VIT_18s0122g00890 (Dolichyl-diphosphooligosaccharide--protein glycosyltransferase subunit 1), Vitis vinifera [D7UDD5]

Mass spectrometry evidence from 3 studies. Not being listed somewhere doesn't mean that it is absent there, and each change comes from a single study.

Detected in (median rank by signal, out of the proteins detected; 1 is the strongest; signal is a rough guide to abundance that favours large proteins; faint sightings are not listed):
berry skin [rank 360 of 1000 (1 study)]
leaf petiole (Vitis vinifera with Grapevine red blotch virus) [rank 750 of 4000 (1 study)]
leaf petiole [rank 990 of 3900 (1 study)]
berry skin (Vitis vinifera with Vitis berlandieri with Vitis riparia) [rank 550 of 1000 (1 study)]
leaf (Vitis vinifera with Grapevine red blotch virus) [rank 990 of 3000 (1 study)]
leaf [rank 1000 of 2900 (1 study)]
young leaf (Vitis vinifera with Grapevine red blotch virus) [rank 1100 of 2400 (1 study)]
young leaf [rank 1200 of 2400 (1 study)]

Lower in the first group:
berry mesocarp of Niagara Rosada grapevine | veraison vs pre-veraison | 2.4× (n=3)